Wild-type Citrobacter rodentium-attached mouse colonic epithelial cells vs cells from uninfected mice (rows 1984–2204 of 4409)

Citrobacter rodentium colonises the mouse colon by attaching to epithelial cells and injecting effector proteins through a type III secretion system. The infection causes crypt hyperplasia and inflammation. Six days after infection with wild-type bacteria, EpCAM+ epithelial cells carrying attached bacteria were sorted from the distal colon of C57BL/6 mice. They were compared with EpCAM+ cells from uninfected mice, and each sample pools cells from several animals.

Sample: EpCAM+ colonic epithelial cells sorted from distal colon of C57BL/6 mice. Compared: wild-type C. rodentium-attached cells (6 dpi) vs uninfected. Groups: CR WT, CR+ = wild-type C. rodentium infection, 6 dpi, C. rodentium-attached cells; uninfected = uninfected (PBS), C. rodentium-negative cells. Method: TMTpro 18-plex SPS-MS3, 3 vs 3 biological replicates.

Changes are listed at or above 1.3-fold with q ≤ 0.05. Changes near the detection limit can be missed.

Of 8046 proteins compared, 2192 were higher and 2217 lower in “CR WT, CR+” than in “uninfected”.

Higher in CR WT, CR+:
gene	description	matched_species	factor	same_direction_in
tldD	TldD protein	Citrobacter rodentium	4.5x	3/3
ROD_26621	CinA-like protein	Citrobacter rodentium	4.5x	3/3
wrbA	NAD(P)H dehydrogenase (quinone)	Citrobacter rodentium	4.5x	3/3
P4ha1	Prolyl 4-hydroxylase subunit alpha-1	Mus musculus	4.5x	3/3
map	Methionine aminopeptidase	Citrobacter rodentium	4.5x	3/3
truB	tRNA pseudouridine synthase B	Citrobacter rodentium	4.5x	3/3
Ak4	Adenylate kinase 4, mitochondrial	Mus musculus	4.5x	3/3
Slc2a5	Solute carrier family 2, facilitated glucose transporter member 5	Mus musculus	4.4x	3/3
iscR	HTH-type transcriptional regulator IscR	Citrobacter rodentium	4.4x	3/3
slt	peptidoglycan lytic exotransglycosylase	Citrobacter rodentium	4.4x	3/3
ispF	2-C-methyl-D-erythritol 2,4-cyclodiphosphate synthase	Citrobacter rodentium	4.3x	3/3
Gramd2b	GRAM domain-containing protein 2B	Mus musculus	4.3x	3/3
Tnfrsf1b	Tumor necrosis factor receptor superfamily member 1B	Mus musculus	4.3x	3/3
mrcA	Penicillin-binding protein 1A	Citrobacter rodentium	4.3x	3/3
Apoa4	Apolipoprotein A-IV	Mus musculus	4.3x	3/3
ROD_03421	Putative exported virulence protein	Citrobacter rodentium	4.2x	3/3
Apobec3	DNA dC->dU-editing enzyme APOBEC-3	Mus musculus	4.2x	3/3
Lbp	Lipopolysaccharide-binding protein	Mus musculus	4.1x	3/3
rhlE	ATP-dependent RNA helicase RhlE	Citrobacter rodentium	4.1x	3/3
Sqle	Squalene monooxygenase	Mus musculus	4.1x	3/3
ssb	Single-stranded DNA-binding protein	Citrobacter rodentium	4.1x	3/3
ROD_26921	Putative aminotransferase	Citrobacter rodentium	4.1x	3/3
glnG	DNA-binding transcriptional regulator NtrC	Citrobacter rodentium	4x	3/3
Nfkbiz	NF-kappa-B inhibitor zeta	Mus musculus	4x	3/3
lolD	Lipoprotein-releasing system ATP-binding protein LolD	Citrobacter rodentium	3.9x	3/3
Dmbt1	Scavenger receptor cysteine-rich domain-containing protein DMBT1	Mus musculus	3.9x	3/3
S100a9	Protein S100-A9	Mus musculus	3.9x	3/3
Spry4	Protein sprouty homolog 4	Mus musculus	3.9x	3/3
Fut2	Galactoside alpha-(1,2)-fucosyltransferase 2	Mus musculus	3.8x	3/3
Pcsk9	Proprotein convertase subtilisin/kexin type 9	Mus musculus	3.8x	3/3
ROD_15801	GntR-family transcriptional regulator	Citrobacter rodentium	3.8x	3/3
ecfE	Zinc metalloprotease	Citrobacter rodentium	3.8x	3/3
Tac1	Protachykinin-1	Mus musculus	3.8x	3/3
ilvM	Acetolactate synthase isozyme II small subunit	Citrobacter rodentium	3.8x	2/2
Apoa2	Apolipoprotein A-II	Mus musculus	3.8x	3/3
Mcub	Calcium uniporter regulatory subunit MCUb, mitochondrial	Mus musculus	3.8x	3/3
Gcnt4	Beta-1,3-galactosyl-O-glycosyl-glycoprotein beta-1,6-N-acetylglucosaminyltransferase 4	Mus musculus	3.8x	3/3
Tnfaip3	Tumor necrosis factor alpha-induced protein 3	Mus musculus	3.8x	3/3
Cfh	Complement factor H	Mus musculus	3.7x	3/3
Wrn	Bifunctional 3'-5' exonuclease/ATP-dependent helicase WRN	Mus musculus	3.7x	3/3
Fdft1	Squalene synthase	Mus musculus	3.7x	3/3
solA	N-methyl-L-tryptophan oxidase	Citrobacter rodentium	3.7x	3/3
Camp	Cathelicidin antimicrobial peptide	Mus musculus	3.6x	3/3
Fer1l4	Fer-1-like protein 4	Mus musculus	3.6x	3/3
Lamc2	Laminin subunit gamma-2	Mus musculus	3.6x	3/3
Mgat4c	Alpha-1,3-mannosyl-glycoprotein 4-beta-N-acetylglucosaminyltransferase C	Mus musculus	3.6x	3/3
seqA	Negative modulator of initiation of replication	Citrobacter rodentium	3.6x	3/3
Steap4	Metalloreductase STEAP4	Mus musculus	3.6x	3/3
Tfrc	Transferrin receptor protein 1	Mus musculus	3.5x	3/3
Fgb	Fibrinogen beta chain	Mus musculus	3.5x	3/3
Fga	Fibrinogen alpha chain	Mus musculus	3.5x	3/3
Zdhhc15	Palmitoyltransferase ZDHHC15	Mus musculus	3.5x	3/3
Cd177	CD177 antigen	Mus musculus	3.5x	3/3
Bst2	Bone marrow stromal antigen 2	Mus musculus	3.5x	3/3
Icam1	Intercellular adhesion molecule 1	Mus musculus	3.4x	3/3
Lss	Lanosterol synthase	Mus musculus	3.4x	3/3
fruR	Catabolite repressor/activator	Citrobacter rodentium	3.4x	2/2
Cd14	Monocyte differentiation antigen CD14	Mus musculus	3.4x	3/3
Cyp51a1	Lanosterol 14-alpha demethylase	Mus musculus	3.4x	3/3
Ltf	Lactotransferrin	Mus musculus	3.4x	3/3
Ldlr	Low-density lipoprotein receptor	Mus musculus	3.3x	3/3
Il4r	Interleukin-4 receptor subunit alpha	Mus musculus	3.3x	3/3
treA	Periplasmic trehalase	Citrobacter rodentium	3.2x	3/3
Far1	Fatty acyl-CoA reductase 1	Mus musculus	3.2x	3/3
Gng2	Guanine nucleotide-binding protein G(I)/G(S)/G(O) subunit gamma-2	Mus musculus	3.2x	3/3
pdxH	Pyridoxine/pyridoxamine 5'-phosphate oxidase	Citrobacter rodentium	3.2x	3/3
Muc1	Mucin-1	Mus musculus	3.1x	3/3
Myadm	Myeloid-associated differentiation marker	Mus musculus	3.1x	3/3
Rdh10	Retinol dehydrogenase 10	Mus musculus	3.1x	3/3
Cd1d1	Antigen-presenting glycoprotein CD1d1	Mus musculus	3x	3/3
Kiaa1671	Uncharacterized protein KIAA1671	Mus musculus	3x	3/3
Lpcat4	Lysophospholipid acyltransferase LPCAT4	Mus musculus	3x	3/3
Tinagl1	Tubulointerstitial nephritis antigen-like	Mus musculus	3x	3/3
H6pd	GDH/6PGL endoplasmic bifunctional protein	Mus musculus	3x	3/3
Fry	Protein furry homolog	Mus musculus	3x	3/3
Tarbp2	RISC-loading complex subunit TARBP2	Mus musculus	3x	3/3
B4galt6	Beta-1,4-galactosyltransferase 6	Mus musculus	2.9x	3/3
P10404	MLV-related proviral Env polyprotein	Mus musculus	2.9x	3/3
ROD_33411	site-specific DNA-methyltransferase (adenine-specific)	Citrobacter rodentium	2.9x	3/3
Fam3b	Protein FAM3B	Mus musculus	2.9x	3/3
Nus1	Dehydrodolichyl diphosphate synthase complex subunit Nus1	Mus musculus	2.9x	3/3
Fgg	Fibrinogen gamma chain	Mus musculus	2.9x	3/3
Daglb	Diacylglycerol lipase-beta	Mus musculus	2.9x	3/3
Mlph	Melanophilin	Mus musculus	2.9x	3/3
Clec2h	C-type lectin domain family 2 member H	Mus musculus	2.8x	3/3
Q3TEI4	Uncharacterized protein C15orf39 homolog	Mus musculus	2.8x	3/3
Ak2	Adenylate kinase 2, mitochondrial	Mus musculus	2.8x	3/3
Wdr62	WD repeat-containing protein 62	Mus musculus	2.8x	3/3
Slc28a3	Solute carrier family 28 member 3	Mus musculus	2.8x	3/3
Tf	Serotransferrin	Mus musculus	2.8x	3/3
Tifa	TRAF-interacting protein with FHA domain-containing protein A	Mus musculus	2.8x	3/3
acnA	Aconitate hydratase	Citrobacter rodentium	2.8x	3/3
Tnfrsf1a	Tumor necrosis factor receptor superfamily member 1A	Mus musculus	2.7x	3/3
Cyp2j6	Cytochrome P450 2J6	Mus musculus	2.7x	3/3
B3gnt5	Lactosylceramide 1,3-N-acetyl-beta-D-glucosaminyltransferase	Mus musculus	2.7x	3/3
Chst4	Carbohydrate sulfotransferase 4	Mus musculus	2.7x	3/3
Cd38	ADP-ribosyl cyclase/cyclic ADP-ribose hydrolase 1	Mus musculus	2.7x	3/3
Msmo1	Methylsterol monooxygenase 1	Mus musculus	2.7x	3/3
Mmp19	Matrix metalloproteinase-19	Mus musculus	2.7x	3/3
Jak3	Tyrosine-protein kinase JAK3	Mus musculus	2.7x	3/3
rfbB	dTDP-glucose 4,6-dehydratase	Citrobacter rodentium	2.6x	3/3
Slc16a3	Monocarboxylate transporter 4	Mus musculus	2.6x	3/3
Med15	Mediator of RNA polymerase II transcription subunit 15	Mus musculus	2.6x	3/3
macB	Macrolide export ATP-binding/permease protein	Citrobacter rodentium	2.6x	3/3
Stx7	Syntaxin-7	Mus musculus	2.6x	3/3
Fat3	Protocadherin Fat 3	Mus musculus	2.6x	3/3
Ubl4a	Ubiquitin-like protein 4A	Mus musculus	2.6x	3/3
pspF	Psp operon transcriptional activator	Citrobacter rodentium	2.6x	3/3
Lpo	Lactoperoxidase	Mus musculus	2.6x	3/3
Nr2f2	COUP transcription factor 2	Mus musculus	2.5x	3/3
Aqp4	Aquaporin-4	Mus musculus	2.5x	3/3

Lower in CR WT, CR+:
symbol	name	factor	same_direction_in
Ngef	Ephexin-1	1.8x	3/3
Tomm40l	Mitochondrial import receptor subunit TOM40B	1.8x	3/3
Btf3l4	Transcription factor BTF3 homolog 4	1.8x	3/3
Ttc1	Tetratricopeptide repeat protein 1	1.8x	3/3
Lactb	Serine beta-lactamase-like protein LACTB, mitochondrial	1.8x	3/3
Pepd	Xaa-Pro dipeptidase	1.8x	3/3
Slc25a35	Solute carrier family 25 member 35	1.8x	3/3
Scml4	Sex comb on midleg-like protein 4	1.8x	3/3
Oxsr1	Serine/threonine-protein kinase OSR1	1.8x	3/3
Cryzl1	Quinone oxidoreductase-like protein 1	1.8x	3/3
Abraxas2	BRISC complex subunit Abraxas 2	1.8x	3/3
Mthfd1	C-1-tetrahydrofolate synthase, cytoplasmic	1.8x	3/3
Pin1	Peptidyl-prolyl cis-trans isomerase NIMA-interacting 1	1.8x	3/3
Wnt5a	Protein Wnt-5a	1.8x	3/3
Rnf214	RING finger protein 214	1.8x	3/3
mt-Nd2	NADH-ubiquinone oxidoreductase chain 2	1.8x	3/3
Scamp5	Secretory carrier-associated membrane protein 5	1.8x	3/3
Tars1	Threonine--tRNA ligase 1, cytoplasmic	1.8x	3/3
Ikbke	Inhibitor of nuclear factor kappa-B kinase subunit epsilon	1.8x	3/3
Hsdl2	Hydroxysteroid dehydrogenase-like protein 2	1.8x	3/3
Tcaf2	TRPM8 channel-associated factor 2	1.8x	3/3
Ctse	Cathepsin E	1.8x	3/3
Map2k5	Dual specificity mitogen-activated protein kinase kinase 5	1.8x	3/3
Trip10	Cdc42-interacting protein 4	1.8x	3/3
Sharpin	Sharpin	1.8x	3/3
Sri	Sorcin	1.8x	3/3
Cand1	Cullin-associated NEDD8-dissociated protein 1	1.8x	3/3
Zzef1	Zinc finger ZZ-type and EF-hand domain-containing protein 1	1.8x	3/3
Ethe1	Persulfide dioxygenase ETHE1, mitochondrial	1.8x	3/3
Mecr	Enoyl-[acyl-carrier-protein] reductase, mitochondrial	1.8x	3/3
Scpep1	Retinoid-inducible serine carboxypeptidase	1.8x	3/3
Vps37b	Vacuolar protein sorting-associated protein 37B	1.8x	3/3
Adcy6	Adenylate cyclase type 6	1.8x	3/3
Slc25a44	Solute carrier family 25 member 44	1.8x	3/3
Rassf3	Ras association domain-containing protein 3	1.8x	3/3
Txnl1	Thioredoxin-like protein 1	1.8x	3/3
Dennd10	DENN domain-containing protein 10	1.8x	3/3
Otud7b	OTU domain-containing protein 7B	1.8x	3/3
Mblac1	Metallo-beta-lactamase domain-containing protein 1	1.8x	3/3
Atp5f1e	ATP synthase F(1) complex subunit epsilon, mitochondrial	1.8x	3/3
Hibadh	3-hydroxyisobutyrate dehydrogenase, mitochondrial	1.8x	3/3
Rhoc	Rho-related GTP-binding protein RhoC	1.8x	3/3
Ywhah	14-3-3 protein eta	1.8x	3/3
Akr7a2	Aflatoxin B1 aldehyde reductase member 2	1.8x	3/3
Fermt1	Fermitin family homolog 1	1.8x	3/3
Prpf39	Pre-mRNA-processing factor 39	1.8x	3/3
Ap3s1	AP-3 complex subunit sigma-1	1.8x	3/3
Llgl1	Lethal(2) giant larvae protein homolog 1	1.8x	3/3
Rab4a	Ras-related protein Rab-4A	1.8x	3/3
Efl1	Elongation factor-like GTPase 1	1.8x	3/3
Pkn1	Serine/threonine-protein kinase N1	1.8x	3/3
Irag2	Inositol 1,4,5-triphosphate receptor associated 2	1.8x	3/3
H1-2	Histone H1.2	1.7x	3/3
Ndufa5	NADH dehydrogenase [ubiquinone] 1 alpha subcomplex subunit 5	1.7x	3/3
Eml4	Echinoderm microtubule-associated protein-like 4	1.7x	3/3
S100a10	Protein S100-A10	1.7x	3/3
Uckl1	Uridine-cytidine kinase-like 1	1.7x	3/3
Selenom	Selenoprotein M	1.7x	3/3
Ift22	Intraflagellar transport protein 22 homolog	1.7x	3/3
Pafah1b1	Platelet-activating factor acetylhydrolase IB subunit beta	1.7x	3/3
Adprs	ADP-ribosylhydrolase ARH3	1.7x	3/3
Araf	Serine/threonine-protein kinase A-Raf	1.7x	3/3
Etfb	Electron transfer flavoprotein subunit beta	1.7x	3/3
Idh3g	Isocitrate dehydrogenase [NAD] subunit gamma 1, mitochondrial	1.7x	3/3
Cpt2	Carnitine O-palmitoyltransferase 2, mitochondrial	1.7x	3/3
Thyn1	Thymocyte nuclear protein 1	1.7x	3/3
Necap2	Adaptin ear-binding coat-associated protein 2	1.7x	3/3
Ankrd10	Ankyrin repeat domain-containing protein 10	1.7x	3/3
Trim65	E3 ubiquitin-protein ligase TRIM65	1.7x	3/3
Pla2g6	85/88 kDa calcium-independent phospholipase A2	1.7x	3/3
Gipc1	PDZ domain-containing protein GIPC1	1.7x	3/3
Cln5	Bis(monoacylglycero)phosphate synthase CLN5	1.7x	3/3
Serac1	Protein SERAC1	1.7x	3/3
Prps1	Ribose-phosphate pyrophosphokinase 1	1.7x	3/3
Kif21b	Kinesin-like protein KIF21B	1.7x	3/3
Hnrnph1	Heterogeneous nuclear ribonucleoprotein H	1.7x	3/3
Decr1	2,4-dienoyl-CoA reductase [(3E)-enoyl-CoA-producing], mitochondrial	1.7x	3/3
Xrcc5	X-ray repair cross-complementing protein 5	1.7x	3/3
Etfa	Electron transfer flavoprotein subunit alpha, mitochondrial	1.7x	3/3
Ufc1	Ubiquitin-fold modifier-conjugating enzyme 1	1.7x	3/3
Cask	Peripheral plasma membrane protein CASK	1.7x	3/3
Stxbp3	Syntaxin-binding protein 3	1.7x	3/3
Dok4	Docking protein 4	1.7x	3/3
Sult1c2	Sulfotransferase 1C2	1.7x	3/3
R3hcc1l	Coiled-coil domain-containing protein R3HCC1L	1.7x	3/3
Snx4	Sorting nexin-4	1.7x	3/3
Tbc1d22a	TBC1 domain family member 22A	1.7x	3/3
Ivns1abp	Influenza virus NS1A-binding protein homolog	1.7x	3/3
Ndufb4	NADH dehydrogenase [ubiquinone] 1 beta subcomplex subunit 4	1.7x	3/3
Mtmr6	Phosphatidylinositol-3,5-bisphosphate 3-phosphatase MTMR6	1.7x	3/3
Afg3l2	Mitochondrial inner membrane m-AAA protease component AFG3L2	1.7x	3/3
Eml3	Echinoderm microtubule-associated protein-like 3	1.7x	3/3
Ugt1a7	UDP-glucuronosyltransferase 1A7	1.7x	3/3
Ufd1	Ubiquitin recognition factor in ER-associated degradation protein 1	1.7x	3/3
Inpp5b	Type II inositol 1,4,5-trisphosphate 5-phosphatase	1.7x	3/3
Slc25a29	Mitochondrial basic amino acids transporter	1.7x	3/3
Hook1	Protein Hook homolog 1	1.7x	3/3
Ada	Adenosine deaminase	1.7x	3/3
Rpe	Ribulose-phosphate 3-epimerase	1.7x	3/3
Farp2	FERM, ARHGEF and pleckstrin domain-containing protein 2	1.7x	3/3
Naxe	NAD(P)H-hydrate epimerase	1.7x	3/3
Acly	ATP-citrate synthase	1.7x	3/3
Reps2	RalBP1-associated Eps domain-containing protein 2	1.7x	3/3
Ndufa13	NADH dehydrogenase [ubiquinone] 1 alpha subcomplex subunit 13	1.7x	3/3
Chlsn	Cholesin	1.7x	3/3
Vps35	Vacuolar protein sorting-associated protein 35	1.7x	3/3
Dbt	Lipoamide acyltransferase component of branched-chain alpha-keto acid dehydrogenase complex, mitochondrial	1.7x	3/3
Letmd1	LETM1 domain-containing protein 1	1.7x	3/3
Stk25	Serine/threonine-protein kinase 25	1.7x	3/3
Vps37a	Vacuolar protein sorting-associated protein 37A	1.7x	3/3